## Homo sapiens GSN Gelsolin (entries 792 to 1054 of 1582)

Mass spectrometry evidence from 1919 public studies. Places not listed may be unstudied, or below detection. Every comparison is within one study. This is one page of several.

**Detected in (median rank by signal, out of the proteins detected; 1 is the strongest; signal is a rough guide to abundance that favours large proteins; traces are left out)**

- differentiated neurons [no. 1500 of 3200 (1 study)]
- HEK293 Flp-In cells [no. 2400 of 8400 (1 study)]
- hepatocytes [no. 1900 of 5100 (3 studies, 620 to 3500)]
- LN-18 cells [no. 1300 of 2300 (1 study)]
- A549 cells (Homo sapiens with Human adenovirus C serotype 5) [no. 2000 of 5600 (1 study)]
- RC-K8 cells [no. 2400 of 7800 (1 study)]
- CD4+CCR6+ T cells [no. 1900 of 5000 (1 study)]
- HLE-B3 cells [no. 1800 of 4600 (1 study)]
- AsPC-1 cells [no. 1700 of 4000 (3 studies, 370 to 1700)]
- CD8+ T cells [no. 1300 of 2400 (4 studies, 830 to 1700)]
- H9 embryonic stem cells [no. 1900 of 4600 (1 study)]
- K562 cells [no. 2100 of 6100 (20 studies, middle half 1200 to 2500)]
- HFE145 cells [no. 1400 of 2400 (1 study)]
- U1 cells (Homo sapiens with Human immunodeficiency virus 1) [no. 2300 of 6400 (1 study)]
- induced regulatory T cells [no. 1700 of 3500 (1 study)]
- T cells [no. 1900 of 4600 (4 studies, 230 to 3700)]
- Huh7 cells (Homo sapiens with Severe acute respiratory syndrome coronavirus 2) [no. 2200 of 5900 (2 studies, 300 to 4100)]
- iPSC-derived neuronal cells [no. 2500 of 7600 (1 study)]
- embryonic stem cells [no. 2400 of 6900 (5 studies, 1300 to 3400)]
- QBI-293 cells [no. 2400 of 7000 (1 study)]
- LS174T cells [no. 2000 of 4700 (2 studies, 1100 to 2900)]
- Mono-Mac-6 cells [no. 2300 of 6000 (1 study)]
- HMy2.C1R cells [no. 2600 of 7700 (1 study)]
- OE33 cells [no. 2000 of 4600 (2 studies, 520 to 3500)]
- neuroepithelial stem cells [no. 1700 of 3200 (1 study)]
- Mast97 cells [no. 2800 of 8700 (1 study)]
- JeKo-1 cells [no. 2300 of 5500 (1 study)]
- RPMI-8226 cells [no. 2100 of 4900 (3 studies, 980 to 5100)]
- triple-negative breast cancer cells [no. 1500 of 2300 (1 study)]
- MAST109 cells [no. 2900 of 8700 (1 study)]
- Huh1 cells [no. 2400 of 5900 (2 studies, 1600 to 3200)]
- WPMY-1 cells [no. 1700 of 3100 (1 study)]
- UT-7 cells [no. 2400 of 5900 (1 study)]
- NUGC cells [no. 1500 of 2200 (1 study)]
- Jurkat cells [no. 2600 of 6800 (11 studies, middle half 2100 to 3500)]
- HCT-15 cells [no. 2400 of 5900 (2 studies, 2100 to 2800)]
- HEK293T cells [no. 2400 of 5700 (29 studies, middle half 1800 to 3400)]
- CD8+ T cell clones [no. 1700 of 2800 (1 study)]
- H1975 cells [no. 1800 of 3000 (1 study)]
- HEK293 cells [no. 2600 of 6700 (34 studies, middle half 1700 to 3300)]
- H226 cells [no. 1800 of 3100 (1 study)]
- TT cells [no. 3000 of 8100 (1 study)]
- ChiPS4 cells [no. 2100 of 3900 (1 study)]
- Huh7 cells (Homo sapiens with MERS coronavirus) [no. 2800 of 6900 (1 study)]
- HEK293A cells [no. 2200 of 4400 (1 study)]
- CHLA-266 cells [no. 1800 of 2700 (1 study)]
- MKL-1 cells (Homo sapiens with Merkel cell polyomavirus) [no. 2100 of 3900 (1 study)]
- SIG-M5 cells [no. 2600 of 5800 (1 study)]
- HAP1 cells [no. 2900 of 7000 (7 studies, 2200 to 4100)]
- LNCaP cells [no. 2700 of 6000 (7 studies, 630 to 4500)]
- OPM-2 cells [no. 3200 of 8100 (1 study)]
- SCC-25 cells [no. 2000 of 3300 (1 study)]
- LP-1 cells [no. 3200 of 8100 (1 study)]
- activated CD4+ T cells [no. 2100 of 3400 (1 study)]
- KMS-34 cells [no. 2500 of 4700 (1 study)]
- naive pluripotent stem cells [no. 2400 of 4300 (1 study)]
- primary hepatocytes [no. 2700 of 5400 (2 studies, 2200 to 3100)]
- OCI-Ly1 cells [no. 3300 of 7900 (1 study)]
- BE(2)-C cells [no. 3200 of 7400 (1 study)]
- hematopoietic stem cells [no. 2200 of 3500 (1 study)]
- NLF cells [no. 2300 of 3600 (1 study)]
- NBL-S cells [no. 2500 of 3900 (1 study)]
- Flp-In 293 cells [no. 3500 of 7700 (1 study)]
- Ramos cells [no. 2900 of 4700 (2 studies, 1100 to 4600)]
- SK-N-BE(2) cells [no. 3500 of 6800 (2 studies, 2800 to 4100)]
- JJN-3 cells [no. 4000 of 8400 (1 study)]
- NB1 cells [no. 4200 of 8300 (2 studies, 3600 to 4900)]
- T-REx-293 cells [no. 3900 of 7100 (2 studies, 2600 to 5200)]
- Huh7 cells (Homo sapiens with SARS coronavirus) [no. 3900 of 6500 (1 study)]
- 293T cells (Homo sapiens with Severe acute respiratory syndrome coronavirus 2) [no. 4200 of 7600 (1 study)]
- 293T cells [no. 4200 of 7600 (1 study)]
- HEK293T cells (Homo sapiens with Severe acute respiratory syndrome coronavirus 2) [no. 3600 of 5200 (1 study)]
- trophectoderm-like cells [no. 4600 of 8600 (1 study)]
- NCI-H929 cells [no. 4900 of 8500 (1 study)]

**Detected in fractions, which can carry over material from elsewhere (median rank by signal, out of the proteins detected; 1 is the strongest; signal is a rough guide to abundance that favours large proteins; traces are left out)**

- cerebral organoids, extracellular vesicles [no. 2 of 1300 (1 study)]
- nasal epithelial cells, mucus [no. 4 of 4000 (1 study)]
- brain microvascular endothelial cells, extracellular vesicles [no. 6 of 2200 (2 studies, 5 to 7)]
- bronchial epithelial cells, mucus [no. 9 of 4000 (1 study)]
- iPSC-derived cardiomyocytes, culture medium [no. 6 of 1500 (1 study)]
- H3255 cells, culture medium [no. 6 of 840 (1 study)]
- neutrophils, cytosol [no. 8 of 980 (2 studies, 5 to 10)]
- HaCaT cells, culture medium [no. 9 of 1100 (3 studies, 2 to 21)]
- pericardial fluid, depleted of abundant proteins [no. 6 of 380 (1 study)]
- 1411H cells, culture medium [no. 12 of 990 (1 study)]
- IMR-90 cells, insoluble fraction [no. 34 of 7300 (1 study)]
- PANC-1 cells, culture medium [no. 18 of 2000 (2 studies, 8 to 29)]
- THP-1 macrophages, culture medium [no. 15 of 1200 (3 studies, 14 to 230)]
- blood serum, pH 11 aqueous phase fraction [no. 6 of 180 (1 study)]
- MIA PaCa-2 cells, culture medium [no. 23 of 2500 (3 studies, 11 to 43)]
- aorta, heparin cation exchange peak [no. 20 of 1900 (1 study)]
- colorectal cancer organoids, culture medium [no. 29 of 3700 (1 study)]
- gastric mucus, mucus [no. 15 of 970 (1 study)]
- spinal cord, synaptoneurosomes [no. 37 of 5500 (1 study)]
- cerebrospinal fluid, bead-enriched fraction [no. 16 of 880 (1 study)]
- wound fluid, peptide fraction (<30 kDa filtrate) [no. 17 of 840 (1 study)]
- brain white matter, myelin [no. 41 of 4600 (1 study)]
- cerebrospinal fluid, depleted of abundant proteins [no. 17 of 730 (4 studies, 11 to 22)]
- adipocytes, culture medium [no. 25 of 1600 (1 study)]
- IMR-90 cells, soluble fraction [no. 53 of 7100 (1 study)]
- HCT116 cells, extracellular vesicles [no. 16 of 630 (1 study)]
- bronchial epithelial cells, apical secretome [no. 15 of 500 (1 study)]
- T cells, extracellular vesicles [no. 16 of 560 (1 study)]
- amniotic fluid, depleted of abundant proteins (Homo sapiens with Human cytomegalovirus) [no. 22 of 960 (1 study)]
- blood serum, pH 11 detergent phase fraction [no. 9 of 160 (1 study)]
- monocyte-derived macrophages, culture medium [no. 22 of 930 (1 study)]
- fibroblasts, cytosol [no. 57 of 6100 (1 study)]
- fibroblasts, cytosol (Homo sapiens with Murine respirovirus) [no. 59 of 5900 (1 study)]
- BxPC-3 cells, culture medium [no. 41 of 2600 (1 study)]
- 3D bone model, culture medium [no. 39 of 2300 (1 study)]
- spinal microtissues, culture medium [no. 27 of 830 (1 study)]
- cerebral cortex, microvessels [no. 73 of 6100 (1 study)]
- bronchoalveolar lavage fluid, depleted of abundant proteins [no. 34 of 1200 (2 studies, 29 to 39)]
- Caco-2 cells, culture medium [no. 44 of 2000 (1 study)]
- neutrophils, neutrophil extracellular traps [no. 20 of 400 (2 studies, 9 to 32)]
- synovial fluid, depleted of abundant proteins [no. 21 of 350 (1 study)]
- articular cartilage explants, culture medium [no. 24 of 460 (1 study)]
- HCT116 cells, culture medium [no. 56 of 2500 (1 study)]
- cerebrospinal fluid, extracellular vesicles [no. 34 of 880 (2 studies, 15 to 52)]
- pancreatic cells, culture medium [no. 22 of 370 (1 study)]
- aorta, whole extract [no. 41 of 1200 (1 study)]
- skin, cellular extract [no. 45 of 1500 (1 study)]
- vitreous humor, depleted of abundant proteins [no. 17 of 210 (1 study)]
- stem cells from human exfoliated deciduous teeth, culture medium [no. 55 of 2100 (1 study)]
- blood vessel organoids, secretome [no. 27 of 510 (1 study)]
- retina, lysis buffer extract [no. 80 of 4400 (1 study)]
- platelet releasate, secreted proteins [no. 16 of 170 (1 study)]
- atherosclerotic plaque, culture medium [no. 27 of 470 (1 study)]
- blood plasma, depleted of abundant proteins (Homo sapiens with Salmonella enterica) [no. 24 of 350 (1 study)]
- MDA-MB-231 cells, culture medium [no. 64 of 2500 (2 studies, 41 to 88)]
- aqueous humor, depleted of abundant proteins [no. 30 of 530 (1 study)]
- iPSC-derived astrocytes, extracellular vesicles (Homo sapiens with JC polyomavirus) [no. 80 of 3600 (1 study)]
- platelets, secretome [no. 58 of 1900 (1 study)]
- myotubes, culture medium [no. 68 of 2500 (1 study)]
- kidney machine perfusate, depleted of abundant proteins [no. 34 of 600 (1 study)]
- leukocyte- and platelet-rich fibrin, culture medium [no. 42 of 900 (1 study)]
- hemodialysis filter membrane eluate, eluate [no. 46 of 1000 (1 study)]
- PLB-985 cells, extracellular vesicles (Homo sapiens with Aspergillus fumigatus) [no. 56 of 1500 (1 study)]
- LS1034 cells, culture medium [no. 110 of 5700 (1 study)]
- foreskin fibroblasts, cytoplasm [no. 110 of 5900 (1 study)]
- CD14+ monocytes, cell surface [no. 34 of 500 (1 study)]
- iPSC-derived astrocytes, extracellular vesicles [no. 92 of 3600 (1 study)]
- blood serum, extracellular vesicles (Homo sapiens with Mycobacterium tuberculosis) [no. 31 of 390 (1 study)]
- retina, RIPA buffer extract [no. 110 of 4600 (1 study)]
- salivary pellicle, 3-min pellicle [no. 30 of 350 (1 study)]
- PLB-985 cells, extracellular vesicles [no. 62 of 1500 (1 study)]
- breast, extracellular matrix [no. 37 of 540 (1 study)]
- spinal cord, insoluble fraction [no. 42 of 690 (1 study)]
- blood, depleted of abundant proteins [no. 43 of 710 (1 study)]
- aortic valve, core matrisome extract [no. 44 of 740 (1 study)]
- platelets, extracellular vesicles [no. 39 of 570 (2 studies, 22 to 56)]
- dermis, salt-extractable matrix [no. 42 of 640 (1 study)]
- blood serum, depleted of abundant proteins [no. 35 of 440 (19 studies, middle half 28 to 39)]
- ascites, depleted of abundant proteins [no. 34 of 420 (1 study)]
- blood plasma, depleted of abundant proteins [no. 37 of 480 (38 studies, middle half 29 to 44)]
- JEG-3 cells, extracellular vesicles [no. 68 of 1600 (1 study)]
- urine, light chain extract [no. 22 of 160 (1 study)]
- dental pulp stem cells, culture medium [no. 83 of 2300 (1 study)]
- white matter, extracellular vesicles [no. 100 of 3500 (1 study)]
- BJ fibroblasts, protein aggregates [no. 68 of 1500 (1 study)]
- ASC52telo cells, extracellular vesicles [no. 110 of 3700 (1 study)]
- aorta, anion exchange late peak [no. 61 of 1200 (1 study)]
- J82 cells, extracellular matrix [no. 37 of 430 (1 study)]
- HCC4018 cells, culture medium [no. 69 of 1500 (1 study)]
- HIPEC cells, extracellular vesicles (Homo sapiens with Human betaherpesvirus 5) [no. 87 of 2300 (1 study)]
- mesenchymal stromal cells, extracellular vesicles [no. 86 of 2200 (1 study)]
- dermal fibroblasts, culture medium [no. 72 of 1500 (2 studies, 53 to 90)]
- iPSC-derived astrocytes, culture medium [no. 100 of 3100 (1 study)]
- UM-UC-3 cells, extracellular matrix [no. 48 of 650 (1 study)]
- dermal fibroblasts, microfibrils [no. 31 of 270 (1 study)]
- saliva, extracellular vesicles [no. 49 of 660 (3 studies, 30 to 100)]
- retinal pigment epithelium, mitochondria-enriched fraction [no. 120 of 4100 (1 study)]
- aortic valve, extracellular vesicles [no. 58 of 900 (1 study)]
- osteochondral explant culture medium, culture medium [no. 41 of 450 (1 study)]
- HEK293T cells, virus-like particles [no. 15 of 59 (1 study)]
- prefrontal cortex, small extracellular vesicles [no. 45 of 510 (1 study)]
- breast adipose tissue, extracellular vesicles [no. 96 of 2300 (1 study)]
- aorta, anion exchange early peak [no. 70 of 1200 (1 study)]
- Achilles tendon, interfascicular matrix [no. 20 of 95 (1 study)]
- carotid atherosclerotic plaque, extracellular vesicles [no. 65 of 980 (2 studies, 51 to 79)]
- blood plasma, extracellular vesicles [no. 58 of 780 (16 studies, middle half 46 to 98)]
- pancreatic ductal adenocarcinoma cells, secretome [no. 120 of 3100 (1 study)]
- HEK293T cells, culture medium [no. 83 of 1600 (1 study)]
- blood serum, pH 7 aqueous phase fraction [no. 28 of 170 (1 study)]
- brain, sarkosyl-insoluble fraction [no. 110 of 2500 (1 study)]
- mesenchymal stromal cells, culture medium [no. 28 of 150 (1 study)]
- blood serum, extracellular vesicles [no. 56 of 580 (2 studies, 21 to 91)]
- DiFi cells, supermeres [no. 76 of 1100 (2 studies, 34 to 120)]
- cerebral cortex, sarkosyl-insoluble fraction [no. 100 of 1800 (1 study)]
- umbilical vein endothelial cells, culture medium [no. 26 of 120 (1 study)]
- liver, RIPA-insoluble fraction [no. 93 of 1600 (1 study)]
- blood plasma, bead-enriched proteins [no. 37 of 240 (1 study)]
- pancreatic cancer cell lines, cell surface [no. 140 of 3600 (1 study)]
- placenta, culture medium [no. 55 of 490 (1 study)]
- 16HBE14o- cells, extracellular vesicles [no. 85 of 1200 (1 study)]
- SupT1 cells, virions (Homo sapiens with Human immunodeficiency virus 1) [no. 49 of 370 (1 study)]
- blood serum, pH 7 detergent phase fraction [no. 34 of 170 (1 study)]
- angular gyrus, Sarkosyl-soluble fraction [no. 160 of 4000 (1 study)]
- pancreatic cancer cell lines, culture medium [no. 140 of 2900 (2 studies, 43 to 240)]
- frontal cortex, aggregate-depleted supernatant [no. 100 of 1500 (1 study)]
- T24 cells, extracellular matrix [no. 79 of 880 (1 study)]
- SW480 cells, culture medium [no. 200 of 5100 (1 study)]
- glomerulus, extracellular matrix-enriched fraction [no. 90 of 1100 (1 study)]
- anterior tibialis tendon, interfascicular matrix [no. 29 of 110 (1 study)]
- frontal cortex, high-speed pellet [no. 92 of 1100 (1 study)]
- HCC4011 cells, culture medium [no. 83 of 850 (1 study)]
- HBEC34-KT cells, culture medium [no. 110 of 1400 (1 study)]
- cerebral cortex, insoluble fraction [no. 100 of 1200 (1 study)]
- cord blood plasma, depleted of abundant proteins [no. 35 of 140 (1 study)]
- blood plasma, extracellular vesicles (Homo sapiens with Leishmania infantum) [no. 52 of 300 (1 study)]
- bone marrow mesenchymal stromal cells, culture medium [no. 130 of 1900 (1 study)]
- frontal cortex, sarkosyl-insoluble fraction [no. 120 of 1400 (2 studies, 68 to 160)]
- circulating angiogenic cells, culture medium [no. 100 of 1100 (1 study)]
- cingulate gyrus, sarkosyl-insoluble fraction [no. 100 of 1100 (1 study)]
- MDA-MB-231 cells, cytosol [no. 200 of 4200 (1 study)]
- KG-1a cells, SMA-resistant membranes [no. 170 of 2700 (1 study)]
- iPSC-derived cardiac fibroblast matrix, decellularized extracellular matrix [no. 250 of 5700 (1 study)]
- MCF7 cells, membrane and organelle fraction [no. 140 of 1800 (1 study)]
- PC-3 cells, extracellular vesicles [no. 85 of 670 (1 study)]
- MOLM-13 cells, mitochondria [no. 150 of 2100 (1 study)]
- prefrontal cortex, large extracellular vesicles [no. 110 of 1100 (1 study)]
- podocytes, integrin adhesion complexes [no. 55 of 280 (1 study)]
- fallopian tube, extracellular matrix-enriched fraction [no. 37 of 120 (1 study)]
- ovary, extracellular matrix-enriched fraction [no. 51 of 220 (1 study)]
- U937-derived macrophages, culture medium [no. 46 of 180 (1 study)]
- palmar fascia, culture medium [no. 41 of 140 (1 study)]
- endometrial tumor, extracellular vesicles [no. 110 of 900 (1 study)]
- RKO cells, culture medium [no. 170 of 2200 (1 study)]
- MCF7 cells, cytosol [no. 100 of 810 (1 study)]
- HIPEC cells, extracellular vesicles [no. 170 of 2200 (1 study)]
- hippocampus, lysis buffer extract [no. 240 of 4300 (1 study)]
- MCF-7 cells, extracellular vesicles [no. 170 of 2100 (3 studies, 120 to 590)]
- glomerulus, cellular fraction [no. 180 of 2300 (1 study)]
- breast milk, milk serum [no. 52 of 200 (1 study)]
- ascites, extracellular vesicles [no. 150 of 1600 (2 studies, 120 to 180)]
- virions (Human betaherpesvirus 5 with Homo sapiens) [no. 160 of 1800 (1 study)]
- omentum, extracellular matrix [no. 100 of 730 (1 study)]
- cancer-associated myofibroblasts, culture medium [no. 120 of 1000 (1 study)]
- Capan-2 cells, culture medium [no. 89 of 560 (1 study)]
- blood plasma, HDL [no. 53 of 200 (1 study)]
- keratinocytes, culture medium [no. 150 of 1400 (2 studies, 81 to 210)]
- urine, extracellular vesicles [no. 140 of 1300 (10 studies, middle half 69 to 200)]
- Brodmann area 39 cortex, sarkosyl-insoluble fraction [no. 140 of 1200 (1 study)]
- fibroblasts, culture medium [no. 99 of 620 (1 study)]
- amniotic fluid, extracellular vesicles [no. 230 of 3400 (3 studies, 170 to 270)]
- fibroblasts, mitochondria-enriched membranes [no. 220 of 3100 (1 study)]
- bone marrow, extracellular vesicles [no. 120 of 950 (1 study)]
- salivary pellicle, pellicle [no. 85 of 450 (1 study)]
- HCC4006 cells, culture medium [no. 120 of 850 (1 study)]
- brain, total lysate [no. 130 of 1100 (1 study)]
- engineered vascular tissue, soluble extract [no. 370 of 8100 (1 study)]
- substantia nigra pars compacta, neuromelanin granules [no. 140 of 1200 (1 study)]
- musculoskeletal amyloidoma, Congo red-positive regions [no. 67 of 260 (1 study)]
- HEK293 cells, culture medium [no. 180 of 1900 (2 studies, 180 to 190)]
- adipose-derived mesenchymal stromal cells, culture medium [no. 120 of 870 (4 studies, 21 to 220)]
- MRC-5 cells, extracellular vesicles [no. 120 of 860 (2 studies, 44 to 210)]
- SU-DHL-5 cells, chromatin [no. 250 of 3400 (1 study)]
- subventricular zone, extracellular matrix [no. 110 of 700 (1 study)]
- H2228 cells, culture medium [no. 160 of 1300 (1 study)]
- endometrial stromal cells, culture medium [no. 110 of 620 (1 study)]
- HUVEC, culture medium [no. 250 of 3100 (1 study)]
- vascular smooth muscle cells, extracellular matrix [no. 99 of 480 (1 study)]
- palmar fascia, decellularized extracellular matrix [no. 94 of 430 (1 study)]
- pancreatic stellate cells, culture medium [no. 210 of 2100 (1 study)]